Mus musculus Rnf11 RING finger protein 11

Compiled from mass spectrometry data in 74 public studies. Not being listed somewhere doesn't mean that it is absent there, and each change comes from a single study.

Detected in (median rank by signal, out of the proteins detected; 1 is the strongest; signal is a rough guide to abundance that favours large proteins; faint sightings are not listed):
mini-oocytes  #1300 of 6000 (1 study)
cortex  #2100 of 6700 (1 study)
striatum  #2100 of 5700 (3 studies, 1700 to 2700)
C2C12 myotubes  #2100 of 5300 (2 studies, 1500 to 2700)
dentate gyrus  #2100 of 4700 (1 study)
hippocampal neurons  #3000 of 7300 (2 studies, 2100 to 3900)
cerebellum  #3100 of 6800 (2 studies, 2400 to 3900)
hippocampus  #3000 of 6300 (14 studies, middle half 2300 to 3800)
full-grown oocytes  #2600 of 4200 (1 study)
corpus callosum  #2700 of 4500 (1 study)
prefrontal cortex  #3300 of 6400 (1 study)
retina  #3300 of 6100 (2 studies, 2000 to 4600)
hypothalamus  #3400 of 6700 (4 studies, 2600 to 4200)
brain  #3600 of 6700 (13 studies, middle half 3400 to 3900)
neural retina  #3300 of 5300 (1 study)
gonadal white adipocytes  #4000 of 7600 (1 study)
hepatoma cells  #4500 of 8600 (1 study)
hepatocytes  #3500 of 5300 (2 studies, 2700 to 4400)
pancreatic cancer cells  #4100 of 7100 (1 study)
cerebral cortex  #4100 of 7000 (3 studies, 2600 to 4100)
epididymal white adipose tissue  #4000 of 6700 (2 studies, 4000 to 4100)
liver  #4500 of 8000 (4 studies, 2900 to 7400)
brown adipose tissue  #3900 of 6000 (2 studies, 3900 to 4000)
cortical neurons  #4500 of 7300 (2 studies, 3500 to 5400)
lung  #5100 of 9100 (2 studies, 4500 to 5700)
kidney  #4400 of 6700 (3 studies, 3700 to 7000)
NIH-3T3 cells  #4500 of 6800 (1 study)
liver sinusoidal endothelial cells  #4400 of 6500 (1 study)
subcutaneous white adipose tissue  #4600 of 6900 (2 studies, 3600 to 5500)
mast cells  #4500 of 6600 (1 study)
thalamus  #5500 of 8800 (1 study)
embryonic fibroblasts  #5600 of 9000 (1 study)

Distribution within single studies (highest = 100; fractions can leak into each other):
4-cell embryo 100, 8-cell embryo 90, morula 77, late 2-cell embryo 67, down to late 1-cell embryo 14

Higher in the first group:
Myc knockout vs control, in splenic follicular B cells from mice, sorted and activated in culture with anti-IgM and IL-4 for 24 h: 2x (n=3)
6-AN/Cys@ZIF-8 (24 h) vs untreated, in mouse Hepa1-6 hepatoma cells: 2.4x (n=4)
ischemia-reperfusion injury vs sham, both on control diet, in kidney of male mice: 1.8x (n=3)
ischemia-reperfusion injury vs sham, both on methionine-deprived diet, in kidney of male mice: 1.8x (n=3)
late 2-cell embryo vs late 1-cell embryo, in mouse oocytes and preimplantation embryos: 3.9x (n=3)
4F mini-oocytes (day 21) vs in vivo fully grown oocytes, in oocyte-like cells (mini-oocytes) induced in culture from mouse embryonic stem cells vs fully grown oocytes collected from ovaries of mice: 5.3x (n=3)
8F mini-oocytes (day 21) vs in vivo fully grown oocytes, in oocyte-like cells (mini-oocytes) induced in culture from mouse embryonic stem cells vs fully grown oocytes collected from ovaries of mice: 5.8x (n=3)
ERK inhibitor (24 h) vs DMSO, in primary myoblasts isolated from mouse gastrocnemius muscle and expanded in culture: 2x (n=3)

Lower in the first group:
24 h 2D culture of primary hepatocytes vs whole liver, in primary hepatocytes isolated from liver of adult male C57BL/6NTac mice and 2D-cultured vs liver of adult male C57BL/6NTac mice: 2.6x (n=8)

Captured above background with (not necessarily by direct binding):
anti-IgLON5 antibody-induced IgLON5 cluster proximity labeling vs control IgG labeling, in primary hippocampal neurons from wild-type neonatal mice cultured to DIV12, biotinylated by antibody-guided proximity labeling: 3.2x (n=4)
APEX2 labeling vs APEX2-negative control, in streptavidin pull-downs from medial forebrain bundle of adult mice with APEX2 expressed in dopaminergic neurons: quantified only in MFB APEX2 (n=4)

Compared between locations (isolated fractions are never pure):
cerebellum vs frontal cortex, in Mus musculus: 1.8x lower (n=8)

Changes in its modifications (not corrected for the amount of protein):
S14 phosphorylation (Q9QYK7): insulin stimulation vs no insulin, both untreated, in 3T3-L1 adipocytes differentiated in culture from fibroblasts: 1.8x higher (n=4)
S14 phosphorylation (Q9QYK7): Ybx1 shRNA knockdown vs non-targeting shRNA, in mouse Ba/F3 pro-B cells expressing JAK2 V617F: 2.5x lower (n=4)
S21 phosphorylation (Q9QYK7): dexamethasone vs untreated, both insulin-stimulated, in mouse 3T3-L1 adipocytes differentiated in culture: 4x lower (n=4)
T63 phosphorylation (Q9QYK7): high KCl (56 mM, 5 min) vs low KCl (5.6 mM, 5 min), in cultured hippocampal neurons from mouse embryos (DIV21): 2x higher (n=4)
T63 phosphorylation (Q9QYK7): pilocarpine-induced status epilepticus vs mock treatment, both 4 h after, diazepam given to both, in hippocampus of adult male C57BL/6N mice: 1.3x lower (n=4)